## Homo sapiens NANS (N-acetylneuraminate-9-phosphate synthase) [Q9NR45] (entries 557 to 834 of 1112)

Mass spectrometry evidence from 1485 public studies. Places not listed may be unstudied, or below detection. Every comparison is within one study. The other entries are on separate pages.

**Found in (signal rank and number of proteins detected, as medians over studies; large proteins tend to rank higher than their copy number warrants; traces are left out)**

- testis: no. 1300 of 5700 (1 study)
- cerebral organoids: no. 1200 of 5400 (9 studies, middle half 930 to 1400)
- synovial membrane: no. 1400 of 7000 (1 study)
- HFFF-TERT fibroblasts (Homo sapiens with human cytomegalovirus): no. 1300 of 5800 (1 study)
- SNU-423 cells: no. 1400 of 6600 (1 study)
- induced pluripotent stem cells: no. 1400 of 7200 (19 studies, middle half 1100 to 1500)
- SEM cells: no. 1500 of 8100 (1 study)
- OVCAR-3 cells: no. 1500 of 7300 (3 studies, 790 to 3200)
- melanoma tumor: no. 890 of 2700 (1 study)
- HCT116 cells: no. 1300 of 5400 (32 studies, middle half 1000 to 1500)
- thyroid gland: no. 1100 of 4100 (2 studies, 770 to 1400)
- ovarian clear cell carcinoma cells: no. 1300 of 6100 (1 study)
- urothelial tumoroids: no. 1100 of 3800 (1 study)
- DAOY cells: no. 1300 of 5900 (2 studies, 1000 to 1600)
- Caco-2 cells: no. 1200 of 4500 (7 studies, 520 to 1900)
- memory T cells: no. 1300 of 5500 (1 study)
- astrocytes (Homo sapiens with Human immunodeficiency virus 1 with Severe acute respiratory syndrome coronavirus 2): no. 1300 of 5600 (1 study)
- cultured adipocytes: no. 1300 of 6000 (1 study)
- cortical plate: no. 880 of 2600 (1 study)
- skin: no. 1000 of 3400 (10 studies, middle half 820 to 1500)
- placenta: no. 700 of 1600 (3 studies, 490 to 920)
- pancreatic tumor stroma: no. 760 of 1900 (1 study)
- astrocytes: no. 1100 of 4000 (3 studies, 640 to 1400)
- pheochromocytoma cells: no. 1100 of 3600 (1 study)
- left ventricle myocardium: no. 920 of 2700 (2 studies, 900 to 940)
- H292 cells: no. 720 of 1700 (1 study)
- bone marrow leukemic blasts: no. 820 of 2200 (1 study)
- hepatocytes: no. 1000 of 3500 (7 studies, 550 to 2000)
- endometrial stromal cells: no. 630 of 1300 (1 study)
- SET-2 cells: no. 1400 of 5900 (1 study)
- left ventricle: no. 1300 of 5000 (5 studies, 1100 to 1500)
- peripheral blood mononuclear cells: no. 1400 of 5900 (5 studies, 950 to 1900)
- SK-N-SH cells (Homo sapiens with West Nile virus): no. 1000 of 3200 (1 study)
- SK-N-BE(2) cells (Homo sapiens with Human alphaherpesvirus 3): no. 1300 of 5600 (1 study)
- patient-derived glioblastoma cells: no. 1100 of 4100 (1 study)
- A673 cells: no. 1400 of 5900 (2 studies, 1200 to 1500)
- cortical organoids: no. 1200 of 4900 (4 studies, 890 to 1700)
- peripheral blood AML blasts: no. 1300 of 5500 (1 study)
- H9 embryonic stem cells: no. 1200 of 4600 (1 study)
- left atrium: no. 1300 of 5300 (1 study)
- peripheral blood leukemia cells: no. 1400 of 5600 (3 studies, 1100 to 1400)
- SUM159PT cells: no. 1400 of 5600 (5 studies, 900 to 3000)
- MUTZ-3 cells: no. 1200 of 4200 (1 study)
- NBL-S cells: no. 1100 of 3900 (1 study)
- HK-2 cells: no. 1200 of 4600 (2 studies, 1200 to 1300)
- colon cancer cells: no. 1400 of 6100 (1 study)
- temporal lobe: no. 1100 of 3800 (1 study)
- Huh1 cells: no. 1400 of 5900 (2 studies, 920 to 1900)
- ALL-SIL cells: no. 1000 of 3300 (1 study)
- hematopoietic stem cells: no. 1100 of 3500 (1 study)
- SCC13 cells: no. 1200 of 4400 (1 study)
- OCI-AML2 cells: no. 1300 of 5200 (2 studies, 1100 to 1600)
- CD8+ T cells: no. 940 of 2600 (3 studies, 870 to 1100)
- OMM2.5 cells: no. 1100 of 3400 (1 study)
- cerebral cortex: no. 1400 of 5500 (5 studies, 930 to 1800)
- right atrium: no. 1300 of 5200 (2 studies, 1300 to 1400)
- white matter: no. 1100 of 3600 (3 studies, 1000 to 1500)
- SU.86.86 cells: no. 1600 of 7900 (1 study)
- Hs 578T cells: no. 1400 of 5600 (2 studies, 1200 to 1600)
- brain: no. 1300 of 4900 (4 studies, 950 to 1700)
- mitral valve: no. 1000 of 3000 (1 study)
- BT40 cells: no. 1300 of 4600 (1 study)
- seminal vesicle: no. 800 of 1800 (1 study)
- hepatocyte spheroids: no. 1100 of 3200 (3 studies, 670 to 1200)
- stem cell-derived cerebral organoids: no. 1400 of 5600 (1 study)
- foreskin fibroblasts: no. 1000 of 3000 (3 studies, 940 to 1300)
- CD8+ CAR-T cells: no. 1500 of 6400 (1 study)
- EOL-1 cells: no. 1400 of 5900 (1 study)
- activated CD4+ T cells: no. 1100 of 3400 (1 study)
- right ventricle myocardium: no. 970 of 2600 (1 study)
- valve interstitial cells: no. 1700 of 7600 (1 study)
- MO3.13 cells: no. 970 of 2600 (2 studies, 710 to 1200)
- Huh7 cells (Homo sapiens with SARS coronavirus): no. 1500 of 6500 (1 study)
- macrophages: no. 1200 of 3600 (2 studies, 660 to 1700)
- ACHN cells: no. 1100 of 3400 (1 study)
- intrahepatic cholangiocarcinoma cell lines: no. 990 of 2700 (1 study)
- adrenal gland: no. 1500 of 6300 (3 studies, 1000 to 1900)
- neutrophils: no. 1000 of 2900 (5 studies, 810 to 1200)
- B-ALL cells: no. 830 of 1800 (1 study)
- glioblastoma tumor: no. 1100 of 3100 (1 study)
- 1BR3-hTERT cells: no. 1700 of 7400 (1 study)
- Huh-7 Lunet cells: no. 1000 of 2700 (1 study)
- Flp-In T-REx 293 cells: no. 1800 of 8300 (1 study)
- DKFZ-BT40 cells: no. 1500 of 5600 (1 study)
- lymph node: no. 880 of 2000 (1 study)
- A549 cells (Homo sapiens with Influenza B virus): no. 1400 of 5300 (1 study)
- induced hepatocytes: no. 1500 of 5900 (1 study)
- dermis: no. 830 of 1800 (2 studies, 480 to 1200)
- trophectoderm stem cells: no. 1100 of 3000 (1 study)
- trophoblast stem cells: no. 1400 of 5200 (2 studies, 1100 to 1700)
- SK-N-SH cells (Homo sapiens with Japanese encephalitis virus): no. 1100 of 3200 (1 study)
- middle temporal gyrus: no. 1100 of 3200 (1 study)
- iPSC-derived cardioids: no. 1300 of 4600 (1 study)
- NB1 cells: no. 1800 of 8300 (2 studies, 960 to 2700)
- RMG-1 cells: no. 1000 of 2500 (1 study)
- HCT-15 cells: no. 1500 of 5900 (2 studies, 800 to 2300)
- mesangial cells: no. 1700 of 6800 (1 study)
- HSMM-C3 cells: no. 1300 of 4100 (1 study)
- H1792 cells: no. 1100 of 2900 (1 study)
- LOUCY cells: no. 1200 of 3600 (1 study)
- skin-derived mast cells: no. 1300 of 4100 (1 study)
- pancreatic stroma: no. 900 of 2000 (1 study)
- pluripotent stem cells: no. 1500 of 5600 (1 study)
- hippocampus: no. 1300 of 4100 (4 studies, 550 to 1500)
- BPH1 cells: no. 800 of 1600 (1 study)
- SK-N-SH cells: no. 1200 of 3300 (1 study)
- substantia nigra: no. 1400 of 5000 (2 studies, 1400 to 1500)
- brown adipocytes: no. 1100 of 3100 (1 study)
- A549 cells (Homo sapiens with Simian adenovirus Y25 with Severe acute respiratory syndrome coronavirus 2): no. 1600 of 6400 (1 study)
- induced regulatory T cells: no. 1200 of 3500 (1 study)
- ERα-CALUX cells: no. 1400 of 4700 (1 study)
- granulosa cells: no. 1300 of 4000 (4 studies, 630 to 1900)
- anus: no. 1000 of 2600 (1 study)
- KBM-7 cells: no. 1800 of 7500 (1 study)
- CD34+ bone marrow cells: no. 1300 of 4100 (1 study)
- NIH:OVCAR-3 cells: no. 1400 of 4900 (1 study)
- CCRF-CEM cells: no. 1200 of 3600 (1 study)
- TIG-3 cells: no. 1700 of 6700 (1 study)
- neuroblastoma cells: no. 820 of 1600 (3 studies, 560 to 940)
- reticulocytes: no. 710 of 1200 (1 study)
- thoracic aorta: no. 1700 of 6800 (1 study)
- naive T cells: no. 1500 of 5400 (1 study)
- cortical neurons: no. 970 of 2200 (1 study)
- interventricular septum: no. 1500 of 5400 (1 study)
- HSB-2 cells: no. 1200 of 3300 (1 study)
- ovary: no. 1300 of 3600 (2 studies, 1100 to 1400)
- sensorimotor cortex: no. 1200 of 3200 (1 study)
- Tig120 fibroblasts: no. 1200 of 3500 (1 study)
- pleura: no. 1600 of 5500 (1 study)
- NLF cells: no. 1300 of 3600 (1 study)
- KURAMOCHI cells: no. 1500 of 5100 (1 study)
- esophagus: no. 1200 of 3400 (5 studies, 430 to 2200)
- pluripotent stem cell-derived neurons: no. 1400 of 4100 (1 study)
- hESC-derived organoids: no. 1800 of 7200 (1 study)
- B cells: no. 1500 of 4900 (2 studies, 1000 to 2000)
- GSC456 glioblastoma stem cells: no. 1800 of 7000 (1 study)
- duodenum: no. 740 of 1200 (1 study)
- MOLT-16 cells: no. 1200 of 3400 (1 study)
- CaOV3 cells: no. 1500 of 5000 (1 study)
- PEO1 cells: no. 1700 of 6300 (1 study)
- iPSC-derived podocytes: no. 1300 of 3400 (1 study)
- ileal surface epithelium: no. 700 of 1100 (1 study)
- UMRC-2 cells: no. 1100 of 2400 (1 study)
- LN-229 cells: no. 1200 of 2900 (1 study)
- A549 cells (Homo sapiens with Human adenovirus C serotype 5): no. 1600 of 5600 (1 study)
- iris: no. 1100 of 2800 (1 study)
- infrarenal aorta: no. 1100 of 2300 (1 study)
- colon submucosa/wall: no. 1200 of 3000 (1 study)
- placental villi (Homo sapiens with Zika virus): no. 1200 of 3200 (1 study)
- brain organoids (Homo sapiens with Oropouche virus): no. 1600 of 5200 (1 study)
- high-grade glioma: no. 1500 of 4600 (1 study)
- visceral adipose tissue: no. 990 of 2000 (2 studies, 640 to 1300)
- CA1 region of hippocampus: no. 1600 of 5300 (1 study)
- iPSC-derived neuronal cells: no. 1900 of 7600 (1 study)
- hepatic stellate cells: no. 1800 of 6400 (1 study)
- femoral artery: no. 1300 of 3600 (1 study)
- iPSC-derived cortical neurons: no. 1700 of 5500 (2 studies, 1300 to 2000)
- MDA-MB-435 cells: no. 1000 of 2000 (1 study)
- TT cells: no. 2000 of 8100 (1 study)
- SK-HEP-1 cells: no. 1400 of 3600 (1 study)
- RH36 cells: no. 1500 of 4300 (1 study)
- SKM-1 cells: no. 1800 of 6000 (1 study)
- BT12 cells: no. 1100 of 2400 (1 study)
- iPSC-derived neural cells: no. 2100 of 8300 (1 study)
- IGROV1 cells: no. 1600 of 5200 (1 study)
- medulla oblongata: no. 1200 of 2900 (1 study)
- VM-Cub-1 cells: no. 1100 of 2400 (1 study)
- LN-18 cells: no. 1100 of 2300 (1 study)
- menstrual blood-derived mesenchymal stem cells: no. 830 of 1300 (1 study)
- adipocytes: no. 1400 of 3700 (2 studies, 720 to 2100)
- HD-MB03 cells: no. 1500 of 4300 (2 studies, 780 to 2300)
- ReN-derived astrocytes: no. 1100 of 2300 (1 study)
- regulatory T cells: no. 1300 of 3100 (1 study)
- CD4+CCR6+ T cells: no. 1600 of 5000 (1 study)
- SCC-25 cells: no. 1300 of 3300 (1 study)
- iPSC-derived dopaminergic neurons: no. 2200 of 8800 (1 study)
- epidermal keratinocytes: no. 1200 of 2600 (2 studies, 830 to 1500)
- HCCLM3 cells: no. 1800 of 5800 (1 study)
- amnion: no. 1100 of 2100 (1 study)
- amygdala: no. 980 of 1700 (1 study)
- brainstem organoids: no. 1300 of 3000 (1 study)
- NCI-H292 cells: no. 1100 of 2000 (1 study)
- MOLT-4 cells: no. 1800 of 5600 (2 studies, 1700 to 1800)
- iPSC-derived astrocytes: no. 2000 of 6800 (4 studies, 430 to 4100)
- kidney tubulointerstitium: no. 2000 of 6800 (1 study)
- PNT1A cells: no. 1700 of 5300 (1 study)
- anterior lens capsule: no. 1800 of 5500 (1 study)
- Huh7 cells (Homo sapiens with Zika virus): no. 1000 of 1800 (1 study)
- THP-1 macrophages (Homo sapiens with Vaccinia virus): no. 2000 of 7200 (1 study)
- embryoid bodies: no. 2000 of 7200 (1 study)
- low-grade serous ovarian cancer cells: no. 1400 of 3400 (1 study)
- Patu-T cells: no. 1300 of 2800 (1 study)
- ventricular zone: no. 1200 of 2600 (1 study)
- MDA-MB-231-LM2 cells: no. 1800 of 5600 (1 study)
- blood serum: no. 880 of 1300 (1 study)
- kidney: no. 1300 of 3100 (8 studies, middle half 1100 to 1500)
- Capan-2 cells: no. 1200 of 2400 (3 studies, 890 to 1300)
- ABC-1 cells: no. 1400 of 3300 (1 study)
- 3D bone model: no. 1400 of 3300 (1 study)
- thymus: no. 1300 of 3100 (1 study)
- iPS cells: no. 1500 of 3800 (4 studies, 1100 to 1800)
- temporal cortex: no. 1700 of 4800 (2 studies, 1500 to 1900)
- chronic lymphocytic leukemia cells: no. 1500 of 3800 (3 studies, 1200 to 1700)
- outer annulus fibrosus: no. 950 of 1500 (1 study)
- NCI-H23 cells: no. 1900 of 6100 (2 studies, 1100 to 2700)
- SiHa cells: no. 930 of 1400 (1 study)
- oocytes: no. 1100 of 1900 (1 study)
- brainstem: no. 1600 of 4000 (1 study)
- RCC4 cells: no. 2000 of 6300 (1 study)
- 451Lu cells: no. 1600 of 4000 (1 study)
- bone marrow reticulocytes: no. 1000 of 1700 (1 study)
- dorsolateral prefrontal cortex: no. 1300 of 2800 (1 study)
- embryonic stem cells: no. 2100 of 7200 (5 studies, 1100 to 3200)
- sputum: no. 1200 of 2200 (2 studies, 940 to 1400)
- olfactory bulb: no. 1400 of 3000 (2 studies, 1100 to 1700)
- premotor cortex: no. 1500 of 3700 (1 study)
- C1R cells: no. 1200 of 2200 (1 study)
- appendix: no. 1100 of 2000 (1 study)
- conventional CD4+ T cells: no. 1400 of 3000 (1 study)
- epithelial cells: no. 1300 of 2900 (1 study)
- CHLA-266 cells: no. 1300 of 2700 (1 study)
- CuFi-5 cells: no. 1500 of 3700 (1 study)
- cerebellum: no. 1600 of 3700 (4 studies, 820 to 1900)
- ES-2 cells: no. 1800 of 4800 (1 study)
- skull: no. 1700 of 4200 (2 studies, 1400 to 1900)
- SeAx cells: no. 1500 of 3500 (1 study)
- myocardium: no. 1400 of 2800 (1 study)
- placental villi: no. 1500 of 3200 (1 study)
- skin mast cells: no. 1400 of 2900 (1 study)
- intracellular in epithelial cells (Pseudomonas aeruginosa with Homo sapiens): no. 1700 of 4200 (1 study)
- HFF cells infected with parasites (Toxoplasma gondii with Homo sapiens): no. 1700 of 4000 (1 study)
- intestine: no. 1300 of 2400 (2 studies, 1200 to 1300)
- PEER cells: no. 1600 of 3400 (1 study)
- mural thrombus: no. 1100 of 1700 (1 study)
- ChiPS4 cells: no. 1700 of 3900 (1 study)
- Huh7 cells (Homo sapiens with Dengue virus): no. 1100 of 1800 (1 study)
- metastatic tumor: no. 1200 of 2100 (1 study)
- epidermis: no. 1400 of 2600 (1 study)
- thyroid: no. 1200 of 2000 (2 studies, 1100 to 1400)
- esophageal epithelium: no. 1400 of 2500 (1 study)
- blood platelets: no. 1700 of 4100 (1 study)
- IMR-32 cells: no. 1500 of 3200 (1 study)
- subcutaneous adipose tissue: no. 1500 of 3100 (4 studies, 840 to 2000)
- platelets: no. 1600 of 3500 (3 studies, 1200 to 1800)
- entorhinal cortex: no. 1900 of 4800 (1 study)
- Huh7 cells (Homo sapiens with MERS coronavirus): no. 2300 of 6900 (1 study)
- bile duct: no. 1900 of 4600 (1 study)
- perirhinal cortex: no. 1900 of 4900 (1 study)
- breast cell lines: no. 1300 of 2300 (1 study)
- CD3+ T cells: no. 1500 of 3100 (1 study)
- Huh7 cells (Homo sapiens with Poliovirus): no. 1200 of 1800 (1 study)
- spleen: no. 1600 of 3200 (1 study)
- motor cortex: no. 1500 of 3000 (1 study)
- left atrial appendage: no. 1300 of 2200 (1 study)
- fibroblastic foci: no. 1500 of 2700 (1 study)
- parietal cortex: no. 1700 of 3700 (1 study)
- craniopharyngioma: no. 2100 of 5300 (1 study)
- T2 cells: no. 2000 of 4700 (1 study)
- SUP-T1 cells: no. 1500 of 2700 (2 studies)
- meninges: no. 1400 of 2400 (1 study)
- skin tumor: no. 2400 of 6500 (1 study)
- adipose tissue mast cells: no. 1600 of 3000 (1 study)
- frontal lobe: no. 1600 of 3000 (1 study)
- cardiac microtissue: no. 1700 of 3300 (1 study)
- umbilical cord blood: no. 1400 of 2200 (1 study)
- heart: no. 1900 of 4200 (3 studies, 1700 to 2300)
- KARPAS-45 cells: no. 1800 of 3400 (1 study)
- Hep3B2.1-7 cells: no. 2500 of 6600 (1 study)
- MEL202 R625G-DEG cells: no. 2700 of 7900 (1 study)
- 143B cells: no. 2100 of 4500 (1 study)
- P12-ICHIKAWA cells: no. 1800 of 3300 (1 study)
- amniotic fluid cells: no. 1600 of 2700 (1 study)
- urine: no. 1500 of 2300 (1 study)
- cultured breast cell line: no. 2600 of 6900 (1 study)
- UM-UC-3 cells: no. 2000 of 4100 (2 studies, 1300 to 2800)
- proximal tubular epithelial cells: no. 2500 of 6400 (1 study)
- adrenal medulla: no. 1600 of 2400 (1 study)
- soleus muscle: no. 2200 of 4700 (2 studies, 1300 to 3100)